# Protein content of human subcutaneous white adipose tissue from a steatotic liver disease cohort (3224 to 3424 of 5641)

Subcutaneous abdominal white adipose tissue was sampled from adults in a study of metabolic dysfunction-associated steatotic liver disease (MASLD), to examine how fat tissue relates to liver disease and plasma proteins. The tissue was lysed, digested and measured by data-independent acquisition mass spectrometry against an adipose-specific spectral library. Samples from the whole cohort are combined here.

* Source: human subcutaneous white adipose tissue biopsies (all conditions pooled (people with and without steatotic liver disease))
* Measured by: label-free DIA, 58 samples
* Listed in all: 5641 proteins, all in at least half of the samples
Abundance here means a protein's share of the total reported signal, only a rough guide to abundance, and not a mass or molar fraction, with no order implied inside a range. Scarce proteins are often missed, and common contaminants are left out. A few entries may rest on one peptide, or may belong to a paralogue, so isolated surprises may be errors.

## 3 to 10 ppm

| Symbol | Description |
| --- | --- |
| AARSD1 | Alanyl-tRNA editing protein Aarsd1 |
| ABCD2 | ATP-binding cassette sub-family D member 2 |
| ABCF3 | ATP-binding cassette sub-family F member 3 |
| ABHD11 | sn-1-specific diacylglycerol lipase ABHD11 |
| ABRACL | Costars family protein ABRACL |
| ACP5 | Tartrate-resistant acid phosphatase type 5 |
| ACTR10 | Actin-related protein 10 |
| ADI1 | Acireductone dioxygenase |
| AMPD2 | AMP deaminase 2 |
| ANO10 | Anoctamin-10 |
| APPL2 | DCC-interacting protein 13-beta |
| AQP7 | Aquaporin-7 |
| ARSA | Arylsulfatase A |
| CC2D1A | Coiled-coil and C2 domain-containing protein 1A |
| CCAR1 | Cell division cycle and apoptosis regulator protein 1 |
| CCNY | Cyclin-Y |
| CHCHD6 | MICOS complex subunit MIC25 |
| CHMP5 | Charged multivesicular body protein 5 |
| CHTOP | Chromatin target of PRMT1 protein |
| CLCC1 | Chloride channel CLIC-like protein 1 |
| CLCN7 | H(+)/Cl(-) exchange transporter 7 |
| CLDN5 | Claudin-5 |
| CLPP | ATP-dependent Clp protease proteolytic subunit, mitochondrial |
| CLPTM1 | Putative lipid scramblase CLPTM1 |
| COL16A1 | Collagen alpha-1(XVI) chain |
| COMMD6 | COMM domain-containing protein 6 |
| COX7A2L | Cytochrome c oxidase subunit 7A2-like, mitochondrial |
| CPNE2 | Copine-2 |
| CRADD | Death domain-containing protein CRADD |
| CTIF | CBP80/20-dependent translation initiation factor |
| CUL2 | Cullin-2 |
| CUTC | Copper homeostasis protein cutC homolog |
| DCTN5 | Dynactin subunit 5 |
| DDX5 | Probable ATP-dependent RNA helicase DDX5 |
| DNAJB6 | DnaJ homolog subfamily B member 6 |
| DOK2 | Docking protein 2 |
| DRG1 | Developmentally-regulated GTP-binding protein 1 |
| DTNA | Dystrobrevin alpha |
| DTNBP1 | Dysbindin |
| EBF3 | Transcription factor COE3 |
| ECHDC2 | Enoyl-CoA hydratase domain-containing protein 2, mitochondrial |
| EFHD1 | EF-hand domain-containing protein D1 |
| ELN | Elastin |
| EMC8 | ER membrane protein complex subunit 8 |
| EVL | Ena/VASP-like protein |
| EXOC1 | Exocyst complex component 1 |
| F5 | Coagulation factor V |
| FAM114A2 | Protein FAM114A2 |
| FAM177A1 | Protein FAM177A1 |
| FAM3C | Protein FAM3C |
| FBLIM1 | Filamin-binding LIM protein 1 |
| FBP2 | Fructose-1,6-bisphosphatase isozyme 2 |
| FIP1L1 | Pre-mRNA 3'-end-processing factor FIP1 |
| FTO | Alpha-ketoglutarate-dependent dioxygenase FTO |
| FYTTD1 | UAP56-interacting factor |
| GFM1 | Elongation factor G, mitochondrial |
| GMPPA | Mannose-1-phosphate guanylyltransferase regulatory subunit alpha |
| GOLGA4 | Golgin subfamily A member 4 |
| HAAO | 3-hydroxyanthranilate 3,4-dioxygenase |
| HDAC2 | Histone deacetylase 2 |
| HDDC3 | Guanosine-3',5'-bis(diphosphate) 3'-pyrophosphohydrolase MESH1 |
| HLA-DPA1 | HLA class II histocompatibility antigen, DP alpha 1 chain |
| HLA-E | HLA class I histocompatibility antigen, alpha chain E |
| HMOX2 | Heme oxygenase 2 |
| HSD17B11 | Estradiol 17-beta-dehydrogenase 11 |
| HSD17B13 | 17-beta-hydroxysteroid dehydrogenase 13 |
| HSPB2 | Heat shock protein beta-2 |
| HYPK | Huntingtin-interacting protein K |
| IFT27 | Intraflagellar transport protein 27 homolog |
| IRF2BPL | Probable E3 ubiquitin-protein ligase IRF2BPL |
| IRGQ | Immunity-related GTPase family Q protein |
| ISCU | Iron-sulfur cluster assembly enzyme ISCU |
| ITGAM | Integrin alpha-M |
| ITGB4 | Integrin beta-4 |
| ITPA | Inosine triphosphate pyrophosphatase |
| ITPR1 | Inositol 1,4,5-trisphosphate-gated calcium channel ITPR1 |
| ITPRID2 | Protein ITPRID2 |
| KIAA0408 | Uncharacterized protein KIAA0408 |
| KIF2A | Kinesin-like protein KIF2A |
| KLHL31 | Kelch-like protein 31 |
| KRT18 | Keratin, type I cytoskeletal 18 |
| KRT8 | Keratin, type II cytoskeletal 8 |
| LANCL2 | LanC-like protein 2 |
| LCMT1 | Leucine carboxyl methyltransferase 1 |
| LGALS9 | Galectin-9 |
| LIN7A | Protein lin-7 homolog A |
| LPGAT1 | Acyl-CoA:lysophosphatidylglycerol acyltransferase 1 |
| LSM1 | U6 snRNA-associated Sm-like protein LSm1 |
| LSM12 | Protein LSM12 |
| MAP1A | Microtubule-associated protein 1A |
| MAPK1IP1L | MAPK-interacting and spindle-stabilizing protein-like |
| MEA1 | Male-enhanced antigen 1 |
| MGMT | Methylated-DNA--protein-cysteine methyltransferase |
| MMP8 | Neutrophil collagenase |
| MOV10 | Helicase MOV-10 |
| MRI1 | Methylthioribose-1-phosphate isomerase |
| MRPL1 | Large ribosomal subunit protein uL1m |
| MRPL19 | Large ribosomal subunit protein bL19m |
| MRPL23 | Large ribosomal subunit protein uL23m |
| MRPL48 | Large ribosomal subunit protein mL48 |
| MRPS34 | Small ribosomal subunit protein mS34 |
| MSI2 | RNA-binding protein Musashi homolog 2 |
| MSR1 | Macrophage scavenger receptor types I and II |
| MTHFS | 5-formyltetrahydrofolate cyclo-ligase |
| MTIF2 | Translation initiation factor IF-2, mitochondrial |
| NAV1 | Neuron navigator 1 |
| NCF4 | Neutrophil cytosol factor 4 |
| NDRG3 | Protein NDRG3 |
| NDUFAF4 | NADH dehydrogenase [ubiquinone] 1 alpha subcomplex assembly factor 4 |
| NECAP1 | Adaptin ear-binding coat-associated protein 1 |
| NFKBIB | NF-kappa-B inhibitor beta |
| NFYB | Nuclear transcription factor Y subunit beta |
| NMI | N-myc-interactor |
| NRM | Nurim |
| NTPCR | Cancer-related nucleoside-triphosphatase |
| NUDCD3 | NudC domain-containing protein 3 |
| NUDT16 | U8 snoRNA-decapping enzyme |
| NUP107 | Nuclear pore complex protein Nup107 |
| NUP50 | Nuclear pore complex protein Nup50 |
| NUP88 | Nuclear pore complex protein Nup88 |
| OSBPL8 | Oxysterol-binding protein-related protein 8 |
| PANK4 | 4'-phosphopantetheine phosphatase |
| PDK1 | [Pyruvate dehydrogenase (acetyl-transferring)] kinase isozyme 1, mitochondrial |
| PITPNA | Phosphatidylinositol transfer protein alpha isoform |
| PKN2 | Serine/threonine-protein kinase N2 |
| PLIN5 | Perilipin-5 |
| PLPP1 | Phospholipid phosphatase 1 |
| PLXNB1 | Plexin-B1 |
| PMPCA | Mitochondrial-processing peptidase subunit alpha |
| PNMA1 | Paraneoplastic antigen Ma1 |
| PPFIA1 | Liprin-alpha-1 |
| PPID | Peptidyl-prolyl cis-trans isomerase D |
| PPOX | Protoporphyrinogen oxidase |
| PPP1R14A | Protein phosphatase 1 regulatory subunit 14A |
| PPP2R5D | Serine/threonine-protein phosphatase 2A 56 kDa regulatory subunit delta isoform |
| PREP | Prolyl endopeptidase |
| PRKCA | Protein kinase C alpha type |
| PRPH | Peripherin |
| PRRX1 | Paired mesoderm homeobox protein 1 |
| PTGFRN | Prostaglandin F2 receptor negative regulator |
| PTGR3 | Prostaglandin reductase 3 |
| PTRH2 | Peptidyl-tRNA hydrolase 2, mitochondrial |
| QSOX1 | Sulfhydryl oxidase 1 |
| RAB11FIP5 | Rab11 family-interacting protein 5 |
| RAB27B | Ras-related protein Rab-27B |
| RAB2B | Ras-related protein Rab-2B |
| RAP2C | Ras-related protein Rap-2c |
| RAPH1 | Ras-associated and pleckstrin homology domains-containing protein 1 |
| RDH11 | Retinol dehydrogenase 11 |
| RDH14 | Retinol dehydrogenase 14 |
| REEP6 | Receptor expression-enhancing protein 6 |
| RNF181 | E3 ubiquitin-protein ligase RNF181 |
| SASH1 | SAM and SH3 domain-containing protein 1 |
| SCARF1 | Scavenger receptor class F member 1 |
| SCPEP1 | Retinoid-inducible serine carboxypeptidase |
| SDC3 | Syndecan-3 |
| SEC24D | Protein transport protein Sec24D |
| SELENOT | Thioredoxin reductase-like selenoprotein T |
| SEPTIN4 | Septin-4 |
| SHANK3 | SH3 and multiple ankyrin repeat domains protein 3 |
| SIRT2 | NAD-dependent protein deacetylase sirtuin-2 |
| SLC25A12 | Electrogenic aspartate/glutamate antiporter SLC25A12, mitochondrial |
| SMAD2 | Mothers against decapentaplegic homolog 2 |
| SMAP1 | Stromal membrane-associated protein 1 |
| SMARCE1 | SWI/SNF-related matrix-associated actin-dependent regulator of chromatin subfamily E member 1 |
| SMIM1 | Small integral membrane protein 1 |
| SNRPC | U1 small nuclear ribonucleoprotein C |
| SNX33 | Sorting nexin-33 |
| SNX8 | Sorting nexin-8 |
| SPECC1 | Cytospin-B |
| SRP54 | Signal recognition particle subunit SRP54 |
| SRPRA | Signal recognition particle receptor subunit alpha |
| SRSF11 | Serine/arginine-rich splicing factor 11 |
| SRXN1 | Sulfiredoxin-1 |
| STAT2 | Signal transducer and activator of transcription 2 |
| STAT5B | Signal transducer and activator of transcription 5B |
| STING1 | Stimulator of interferon genes protein |
| STRN4 | Striatin-4 |
| SUN1 | SUN domain-containing protein 1 |
| SUPT4H1 | Transcription elongation factor SPT4 |
| SYNE1 | Nesprin-1 |
| TBCD | Tubulin-specific chaperone D |
| TMBIM6 | Bax inhibitor 1 |
| TMEM120A | Transmembrane protein 120A |
| TMLHE | Trimethyllysine dioxygenase, mitochondrial |
| TMUB1 | Transmembrane and ubiquitin-like domain-containing protein 1 |
| TPD52 | Tumor protein D52 |
| TRAM1 | Translocating chain-associated membrane protein 1 |
| TRIM56 | E3 ubiquitin-protein ligase TRIM56 |
| TSPAN15 | Tetraspanin-15 |
| UBE2R2 | Ubiquitin-conjugating enzyme E2 R2 |
| USP47 | Ubiquitin carboxyl-terminal hydrolase 47 |
| VPS28 | Vacuolar protein sorting-associated protein 28 homolog |
| WDR13 | WD repeat-containing protein 13 |
| WDR91 | WD repeat-containing protein 91 |
| XPNPEP3 | Xaa-Pro aminopeptidase 3 |
| XPOT | Exportin-T |
| YLPM1 | YLP motif-containing protein 1 |
| ZC3H15 | Zinc finger CCCH domain-containing protein 15 |
| ZPR1 | Zinc finger protein ZPR1 |
| ZRANB2 | Zinc finger Ran-binding domain-containing protein 2 |